**Proteome of urine from wild-type rats (rows 1–377 of 1885)**

Urine was collected over seven to eight hours from wild-type rats in metabolic cages, into cooled collection vessels containing Tris-EGTA buffer. These animals served as controls for rats carrying a human LRRK2 gene with the Parkinson's disease mutation G2019S. LRRK2 is a kinase that is highly expressed in kidney proximal tubules, so urine is being tested as a non-invasive readout of its activity.

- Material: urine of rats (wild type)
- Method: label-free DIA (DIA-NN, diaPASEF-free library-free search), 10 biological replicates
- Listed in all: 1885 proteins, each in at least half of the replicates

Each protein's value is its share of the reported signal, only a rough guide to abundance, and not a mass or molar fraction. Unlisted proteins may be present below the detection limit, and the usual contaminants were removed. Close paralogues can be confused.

Major urinary protein (P02761): 13%; Ig kappa chain C region, A allele (P01836): 8.6%; Submandibular glandular kallikrein-9 (Klk9): 7.3%; Cystatin-related protein 1 (Andpro): 6.8%; Prostatic steroid-binding protein C1 (Psbpc1): 6.3%; Urinary protein 1 (P81827): 5.2%; Probasin (Pbsn): 3.1%; Prostatic steroid-binding protein C2 (Psbpc2): 2.7%; Amy1a: 2.3%; Cystatin-related protein 2 (P22k15): 2.1%; Uromodulin (Umod): 2%; Albumin (Alb): 1.9%; Kallikrein-1 (Ngfg): 1.7%; Serine protease inhibitor A3K (Serpina3k): 1.6%; Pro-epidermal growth factor (Egf): 1.5%; Gelsolin (Gsn): 1.3%; Common salivary protein 1 (Csap1): 1.2%; Alpha-2-HS-glycoprotein (Ahsg): 1.2%; Urinary protein 4 (LOC100360095): 1.1%; Mup5: 0.99%; Urinary protein 2 (Rup2l1): 0.83%; Neprilysin (Mme): 0.78%; Secretoglobin family 2A member 2 (Scgb2a2): 0.77%; Actin, cytoplasmic 1 (Actb/Actg1): 0.68%; Hemopexin (Hpx): 0.53%.
Ig-like domain-containing protein (AABR07060872.1): 0.5%; Prostatic spermine-binding protein (Sbp): 0.49%; Serine protease inhibitor A3L (Serpina3l): 0.47%; Amino acid transporter heavy chain SLC3A1 (Slc3a1): 0.46%; Glutathione hydrolase 1 proenzyme (Ggt1): 0.44%; Protein phosphatase 1 regulatory inhibitor subunit 16B (Ppp1r16a): 0.39%; Opiorphin prepropeptide (Oprpn): 0.38%; Urokinase-type plasminogen activator (Plau): 0.37%; Insulin-like growth factor binding protein 7 (Igfbp7): 0.34%; Dipeptidyl peptidase 2 (Dpp7): 0.31%; Urinary protein 2 (P81828): 0.3%; Alpha-1-macroglobulin (A1m): 0.3%; Aminopeptidase N (Anpep): 0.3%; Ig lambda-2 chain C region (P20767): 0.27%; M0RD98: 0.26%; Lipocalin/cytosolic fatty-acid binding domain-containing protein (Mup4l4): 0.26%; Na(+)/H(+) exchange regulatory cofactor NHE-RF1 (Nherf1): 0.23%; Prostaglandin-H2 D-isomerase (Ptgds): 0.23%; Dipeptidyl peptidase 4 (Dpp4): 0.23%; Inducible T-cell co-stimulator ligand (Icoslg): 0.22%; Fibronectin (Fn1): 0.21%; M0R4C5: 0.2%; Beta-2-microglobulin (B2m): 0.19%; Cystatin-C (Cst3): 0.19%; Cadherin-1 (Cdh1): 0.19%.
Fructose-bisphosphate aldolase (Aldob): 0.18%; A0A0G2K7P6: 0.18%; Na(+)/H(+) exchange regulatory cofactor NHE-RF3 (Pdzk1): 0.18%; Serotransferrin (Tf): 0.18%; Moesin (Msn): 0.18%; A0A0G2K458: 0.16%; Meprin A subunit alpha (Mep1a): 0.16%; Protein AMBP (Ambp): 0.16%; Napsa: 0.15%; Macrophage migration inhibitory factor (Mif): 0.15%; Zymogen granule protein 16B (Zg16b): 0.15%; Low-density lipoprotein receptor-related protein 2 (Lrp2): 0.13%; Haptoglobin (Hp): 0.13%; Meprin A subunit beta (Mep1b): 0.13%; Radixin (Rdx): 0.13%; Glutamate--cysteine ligase catalytic subunit (Gclc): 0.13%; M0R816: 0.12%; LY6/PLAUR domain containing 8 like 2 (Lypd8l2): 0.12%; Ezrin (Ezr): 0.11%; Matrix remodeling-associated protein 8 (Mxra8): 0.11%; Malate dehydrogenase, cytoplasmic (Mdh1): 0.11%; Deoxyribonuclease-1 (Dnase1): 0.1%; BICD family like cargo adaptor 1 (Bicdl1): 0.1%; Proline rich protein 2-like 1 (Prp2l1): 0.098%; Beta-galactosidase (Glb1): 0.098%.
Alpha-1-antiproteinase (Serpina1): 0.097%; A0A0G2JVT6: 0.095%; Plasminogen (Plg): 0.091%; Glutamate--cysteine ligase regulatory subunit (Gclm): 0.091%; Elongation factor 1-alpha 1 (Eef1a1): 0.089%; Alpha-enolase (Eno1): 0.086%; Actin, alpha cardiac muscle 1 (Actc1): 0.085%; Solute carrier family 23 member 1 (Slc23a1): 0.085%; A0A0G2JV42: 0.085%; Alpha-2-macroglobulin-like 1 (A2ml1): 0.084%; A0A0G2K6T8: 0.082%; Chloride intracellular channel protein (Clic4): 0.081%; A0A0G2JZV7: 0.078%; Solute carrier family 7 member 13 (Slc7a13): 0.077%; Vil1: 0.076%; Thioredoxin (Txn): 0.075%; Afamin (Afm): 0.075%; Argininosuccinate synthase (Ass1): 0.072%; Glyceraldehyde-3-phosphate dehydrogenase (Gapdh): 0.07%; Glutamyl aminopeptidase (Enpep): 0.07%; M0R9A3: 0.07%; Cytosolic non-specific dipeptidase (Cndp2): 0.069%; Glutathione S-transferase alpha-3 (Gsta3): 0.069%; Aldo-keto reductase family 1 member A1 (Akr1a1): 0.068%; F1M8P6: 0.068%.
Cd300 molecule-like family member E (Cd300le): 0.068%; Polyubiquitin-B (Ubb/Rps27a/Uba52/…): 0.068%; Ig-like domain-containing protein (ENSRNOG00000068268): 0.066%; Glandular kallikrein-12, submandibular/renal (Klk12): 0.064%; Parkinson disease protein 7 homolog (Park7): 0.064%; A0A0G2K4K2: 0.064%; Lymphocyte antigen 6 family member D (Ly6d): 0.063%; Glandular kallikrein-3, submandibular (Klk3): 0.062%; Resistin-like gamma (Retnlg): 0.059%; Clusterin (Clu): 0.058%; tissue kallikrein (Klk1): 0.058%; Cystatin S like 1 (Cyssl1): 0.058%; EGF-containing fibulin-like extracellular matrix protein 1 (Efemp1): 0.058%; Aminoacylase-1A (Acy1a): 0.057%; A-kinase anchor protein SPHKAP (Sphkap): 0.057%; Polymeric immunoglobulin receptor (Pigr): 0.057%; A0A0G2K5D2: 0.057%; Carbonic anhydrase 2 (Ca2): 0.056%; Fructose-1,6-bisphosphatase 1 (Fbp1): 0.055%; Apolipoprotein E (Apoe): 0.054%; Heparan sulfate proteoglycan 2 (Hspg2): 0.054%; Serine (or cysteine) proteinase inhibitor, clade A, member 3C (Serpina3c): 0.053%; Heat shock cognate 71 kDa protein (Hspa8): 0.053%; Apolipoprotein M (Apom): 0.053%; Protein-glutamine gamma-glutamyltransferase 4 (Tgm4): 0.052%.
Brain acid soluble protein 1 (Basp1): 0.052%; T-kininogen 1 (Map1): 0.052%; A0A0G2K290: 0.052%; F1LZH0: 0.052%; Prominin 1 (Prom1): 0.051%; Mydgf: 0.051%; Kynurenine/alpha-aminoadipate aminotransferase, mitochondrial (Aadat): 0.05%; Regucalcin (Rgn): 0.05%; Angiotensinogen (Agt): 0.049%; Seminal vesicle secretory protein 2 (Svs2): 0.049%; Glutathione S-transferase alpha-1 (Gsta1): 0.048%; A0A0G2K0N6: 0.047%; Ctsa: 0.047%; Basp1: 0.047%; Sulfotransferase 1C2A (Sult1c2a): 0.046%; Lyve1: 0.045%; Lysosomal alpha-glucosidase (Gaa): 0.044%; PDZK1-interacting protein 1 (Pdzk1ip1): 0.044%; Mucin-2 (Fcgbpl1): 0.044%; Gstt3: 0.044%; Aldo-keto reductase family 1, member C12-like 1 (Akr1c12l1): 0.043%; Solute carrier family 15 member 2 (Slc15a2): 0.042%; Urinary protein 3 (P83121): 0.042%; Isocitrate dehydrogenase [NADP] cytoplasmic (Idh1): 0.042%; N-acetylglucosamine-6-sulfatase (Gns): 0.042%.
Sodium/glucose cotransporter 2 (Slc5a2): 0.041%; Retinoid-inducible serine carboxypeptidase (Scpep1): 0.041%; Solute carrier organic anion transporter family member 1A1 (Slco1a1): 0.041%; Calmodulin-1 (Calm1/Calm2/Calm3): 0.041%; Beta-microseminoprotein (Msmb): 0.04%; Gc: 0.04%; Lman2 protein (Lman2): 0.039%; D3ZEP5: 0.039%; F1M7B3: 0.039%; G3V8Z5: 0.039%; Gamma-glutamyl hydrolase (Ggh): 0.038%; Chloride intracellular channel protein 1 (Clic1): 0.037%; S100 calcium binding protein A7 like 2 (S100a7l2): 0.037%; Complement factor B (Cfb): 0.037%; Prostatic glandular kallikrein-6 (Klk6): 0.037%; Peptidyl-prolyl cis-trans isomerase A (Ppia): 0.036%; Carboxylesterase 1C (Ces1c): 0.036%; M0R8B5: 0.036%; Carboxypeptidase Q (Cpq): 0.036%; Ester hydrolase C11orf54 homolog (Q5U2Q3): 0.035%; Vasorin (Vasn): 0.035%; Synaptic vesicle membrane protein VAT-1 homolog (Vat1): 0.035%; Ig-like domain-containing protein (ENSRNOG00000069828): 0.035%; Desmocollin 2 (Dsc2): 0.035%; Sodium/mannose cotransporter SLC5A10 (Slc5a10): 0.035%.
6-phosphogluconolactonase (Pgls): 0.034%; Cystathionine gamma-lyase (Cth): 0.034%; Histone H3.1 (Q6LED0): 0.034%; C-CAM4 (Ceacam4): 0.033%; 2-aminomuconic semialdehyde dehydrogenase (Aldh8a1): 0.033%; Ketimine reductase mu-crystallin (Crym): 0.033%; Peroxiredoxin-1 (Prdx1): 0.033%; A0A0G2JTG4: 0.033%; Ras-related protein Rap-1A (Rap1a): 0.032%; Butyrophilin like 10 (Btnl10): 0.032%; Leucine-rich alpha-2-glycoprotein 1 (Lrg1): 0.032%; Lysosomal acid phosphatase (Acp2): 0.031%; 3-hydroxyanthranilate 3,4-dioxygenase (Haao): 0.031%; Beta-Ala-His dipeptidase (Cndp1): 0.031%; CD59 glycoprotein (Cd59): 0.03%; CD48 antigen (Cd48): 0.03%; Complement factor D (Cfd): 0.03%; Sodium-dependent neutral amino acid transporter B(0)AT3 (Slc6a18): 0.03%; Beta-hexosaminidase subunit beta (Hexb): 0.03%; Lao1: 0.03%; Ly6-C antigen (Ly6c): 0.03%; Quinone oxidoreductase (Cryz): 0.029%; Alpha-1-inhibitor 3 (A1i3): 0.029%; EH domain-containing protein 1 (Ehd1): 0.029%; Solute carrier family 22 member 12 (Slc22a12): 0.028%.
Cathepsin D (Ctsd): 0.028%; Prothrombin (F2): 0.028%; Coactosin-like protein (Cotl1): 0.028%; Putative lysozyme C-2 (Lyz2): 0.028%; Villin-like (Vill): 0.027%; S-formylglutathione hydrolase (Esd): 0.027%; Unconventional myosin-Ic (Myo1c): 0.027%; Protein S100-A6 (S100a6): 0.027%; Xaa-Pro aminopeptidase 2 (Xpnpep2): 0.027%; Ig gamma-2A chain C region (Igg-2a): 0.027%; Fetuin-B (Fetub): 0.027%; Ig-like domain-containing protein (AABR07034730.3): 0.026%; Solute carrier family 2, facilitated glucose transporter member 5 (Slc2a5): 0.026%; Glycoprotein 2 (Gp2): 0.026%; 4-trimethylaminobutyraldehyde dehydrogenase (Aldh9a1): 0.026%; Beta-hexosaminidase subunit alpha (Hexa): 0.026%; Phosphoglycerate kinase 1 (Pgk1): 0.026%; Folate receptor alpha (Folr1): 0.026%; N-acetyltaurine hydrolase (Pter): 0.026%; Sushi domain containing 2 (Susd2): 0.026%; Anthrax toxin receptor 1 (Antxr1): 0.026%; Collectrin (Cltrn): 0.025%; Glutathione synthetase (Gss): 0.025%; Multiple inositol polyphosphate phosphatase 1 (Minpp1): 0.025%; GM2 ganglioside activator (Gm2a): 0.025%.
Triokinase/FMN cyclase (Tkfc): 0.025%; Interleukin-4 receptor subunit alpha (Il4r): 0.024%; Biliverdin reductase A (Blvra): 0.024%; N-acetylgalactosamine-6-sulfatase (Galns): 0.024%; Microtubule-actin cross-linking factor 1 (Macf1): 0.023%; Aldo-keto reductase family 1, member C12 (Akr1c12): 0.023%; Corticosteroid-binding globulin (Serpina6): 0.023%; Annexin (Anxa13): 0.023%; 14-3-3 protein epsilon (Ywhae): 0.023%; Phospholysine phosphohistidine inorganic pyrophosphate phosphatase (Lhpp): 0.023%; Rab GDP dissociation inhibitor beta (Gdi2): 0.023%; Programmed cell death 6-interacting protein (Pdcd6ip): 0.022%; Inhibitor of carbonic anhydrase (Inhca): 0.022%; Glutathione peroxidase 3 (Gpx3): 0.022%; SH3 domain-binding glutamic acid-rich-like protein 3 (Sh3bgrl3): 0.022%; Ig-like domain-containing protein (AABR07034736.1): 0.022%; Glypican 4 (Gpc4): 0.022%; Transforming protein RhoA (Rhoa): 0.021%; Unconventional myosin-VIIb (Myo7b): 0.021%; Beta-defensin 50 (Defb50): 0.021%; Coagulation factor V (F5): 0.021%; RT1-A1: 0.021%; V-type proton ATPase subunit B, brain isoform (Atp6v1b2): 0.021%; Ig-like domain-containing protein (ENSRNOG00000070810): 0.021%; Phosphatidylethanolamine-binding protein 1 (Pebp1): 0.021%.
Sorbitol dehydrogenase (Sord): 0.021%; L-lactate dehydrogenase B chain (Ldhb): 0.02%; 14-3-3 protein zeta/delta (Ywhaz): 0.02%; Class I histocompatibility antigen, Non-RT1.A alpha-1 chain (RT1-Aw2): 0.02%; Cathepsin B (Ctsb): 0.02%; Ubiquitin-like protein NEDD8 (Nedd8): 0.02%; Murinoglobulin-1 (Mug1): 0.02%; cAMP-dependent protein kinase type II-alpha regulatory subunit (Prkar2a): 0.02%; M0RBK4: 0.02%; Tissue alpha-L-fucosidase (Fuca1): 0.02%; Pro-cathepsin H (Ctsh): 0.019%; Galactose mutarotase (Galm): 0.019%; Plastin 1 (Pls1): 0.019%; Broad substrate specificity ATP-binding cassette transporter ABCG2 (Abcg2): 0.019%; Vitamin K-dependent protein Z (Proz): 0.019%; Collagen type XII alpha 1 chain (Col12a1): 0.019%; Sulfotransferase 1C2 (Sult1c2): 0.019%; Alpha-1-acid glycoprotein (Orm1): 0.019%; Copper transport protein ATOX1 (Atox1): 0.019%; Aldo-keto reductase family 7 member A3 (Akr7a3): 0.019%; Peroxiredoxin-6 (Prdx6): 0.019%; Dipeptidyl peptidase 1 (Ctsc): 0.019%; F1LTY5: 0.019%; Sodium-dependent phosphate transport protein 2A (Slc34a1): 0.019%; Vascular cell adhesion protein 1 (Vcam1): 0.019%.
A0A0G2K7I1: 0.018%; Monoglyceride lipase (Mgll): 0.018%; Parvalbumin alpha (Pvalb): 0.018%; Heat shock protein HSP 90-alpha (Hsp90aa1): 0.018%; Biotinidase (Btd): 0.018%; Regenerating islet-derived protein 3-gamma (Reg3g): 0.018%; Tripeptidyl-peptidase 1 (Tpp1): 0.018%; G3V9J1: 0.018%; Fructose-bisphosphate aldolase A (Aldoa): 0.018%; M0RBP7: 0.018%; Phosphoglycerate mutase 1 (Pgam1): 0.018%; Lambda-crystallin homolog (Cryl1): 0.017%; Cytoplasmic aconitate hydratase (Aco1): 0.017%; Cell division control protein 42 homolog (Cdc42): 0.017%; Peptidyl-prolyl cis-trans isomerase B (Ppib): 0.017%; A0A0G2JXF0: 0.017%; Heat shock protein HSP 90-beta (Hsp90ab1): 0.017%; Ras-related C3 botulinum toxin substrate 1 (Rac1): 0.017%; gamma-glutamylcyclotransferase (Ggct): 0.017%; Organic cation/carnitine transporter 2 (Slc22a5): 0.017%; Cystatin-related protein 2 (Crp2): 0.017%; Nucleoside diphosphate kinase B (Nme2): 0.017%; Complement component C9 (C9): 0.017%; Endoplasmic reticulum chaperone BiP (Hspa5): 0.016%; Sad1 and UNC84 domain containing 1 (Get4): 0.016%.
Acyl-CoA-binding protein (Dbi): 0.016%; Guanine nucleotide-binding protein subunit gamma (Gng12): 0.016%; N(G),N(G)-dimethylarginine dimethylaminohydrolase 1 (Ddah1): 0.016%; Aflatoxin B1 aldehyde reductase member 2 (Akr7a2): 0.016%; Hippocalcin-like protein 1 (Hpcal1): 0.016%; Multidrug and toxin extrusion protein 1 (Slc47a1): 0.016%; Acid ceramidase (Asah1): 0.016%; Phospholipid-transporting ATPase (Atp11a): 0.016%; Annexin (Anxa11): 0.016%; A0A0G2JX36: 0.016%; Nidogen-2 (Nid2): 0.016%; Antithrombin-III (Serpinc1): 0.016%; D3ZPL2: 0.015%; Sodium-coupled monocarboxylate transporter 1 (Slc5a8): 0.015%; Cd55: 0.015%; Myotrophin (Mtpn): 0.015%; Hemoglobin subunit beta-1 (Hbb): 0.015%; Major urinary protein 5 (Mup4l1): 0.015%; Cellular repressor of E1A-stimulated genes 1 (Creg1): 0.015%; Serine (Or cysteine) peptidase inhibitor, clade F, member 1 (Serpinf1): 0.015%; Ribonuclease 4 (Rnase4): 0.015%; Unconventional myosin-VI (Myo6): 0.015%; F5: 0.015%; Glutathione S-transferase alpha-4 (Gsta4): 0.015%; Glutamine synthetase (Glul): 0.014%.
Pyruvate kinase PKM (Pkm): 0.014%; Vitronectin (Vtn): 0.014%; Ras-related protein Rab-1A (Rab1A): 0.014%; D3ZQR5: 0.014%; Stromal cell-derived factor 1 (Cxcl12): 0.014%; Putative protein-lysine deacylase ABHD14B (Abhd14b): 0.014%; Neuroplastin (Nptn): 0.014%; Isoamyl acetate-hydrolyzing esterase 1 homolog (Iah1): 0.014%; Alkaline phosphatase, tissue-nonspecific isozyme (Alpl): 0.014%; Cadherin-related family member 2 (Cdhr2): 0.013%; Coronin-1B (Coro1b): 0.013%; Solute carrier family 5 member 9 (Slc5a9): 0.013%; N-acyl-aromatic-L-amino acid amidohydrolase (carboxylate-forming) (Acy3): 0.013%; LOC103689940: 0.013%; Profilin-1 (Pfn1): 0.013%; Non-selective voltage-gated ion channel VDAC1 (Vdac1): 0.013%; Glycerol-3-phosphate dehydrogenase [NAD(+)], cytoplasmic (Gpd1): 0.013%; Histone H2B type 1 (Q00715): 0.013%; Eukaryotic translation initiation factor 5A-1 (Eif5a): 0.013%; Prosaposin (Psap): 0.012%; M0RAV0: 0.012%; Folate receptor beta (Folr2): 0.012%; Alpha-galactosidase (Gla): 0.012%; Nidogen 1 (Nid1): 0.012%; Cubilin (Cubn): 0.012%.
Guanine nucleotide-binding protein G(i) subunit alpha-3 (Gnai3): 0.012%; Nuclear transport factor 2 (Nutf2): 0.012%; Glucose-6-phosphate isomerase (Gpi): 0.012%; V-type proton ATPase catalytic subunit A (Atp6v1a): 0.012%; Glutathione S-transferase P (Gstp1): 0.012%; Solute carrier organic anion transporter family member 1A3 (Slco1a3): 0.012%; Cadherin-related family member 5 (Cdhr5): 0.012%; Ras-related protein Ral-B (Ralb): 0.012%; Ribonuclease T2 (Rnaset2): 0.012%; b(0,+)-type amino acid transporter 1 (Slc7a9): 0.012%; Dystroglycan 1 (Dag1): 0.012%; Cofilin-1 (Cfl1): 0.012%; Ig kappa chain V region S211 (P01681): 0.012%; Phosphoenolpyruvate carboxykinase, cytosolic [GTP] (Pck1): 0.011%; Ectonucleotide pyrophosphatase/phosphodiesterase family member 3 (Enpp3): 0.011%; Elongation factor 2 (Eef2): 0.011%; Putative phospholipase B-like 2 (Plbd2): 0.011%; 1,5-anhydro-D-fructose reductase (Akr1e2): 0.011%; Transmembrane protein 236 (Tmem236): 0.011%; Lactoperoxidase (Lpo): 0.011%; D3ZZ08: 0.011%; Glucosidase II alpha subunit (Ganab): 0.011%; Glutathione S-transferase alpha-2 (Gsta2): 0.011%; Cathepsin Z (Ctsz): 0.011%; Proline rich 4 (Prr4): 0.011%.
Secreted phosphoprotein 24 (Spp2): 0.011%; Lysozyme f1 (RGD1306474): 0.011%.

Alpha-2u globulin (major urinary protein) leads the list, and probasin and the prostatic steroid-binding proteins rank high. These are signs of male rat urine that carries accessory sex gland secretions. Submandibular kallikrein, common salivary protein and amylase are also prominent and may partly come from saliva or food reaching the cage collectors, while uromodulin, neprilysin, Slc3a1 and aminopeptidase N reflect the kidney tubule itself.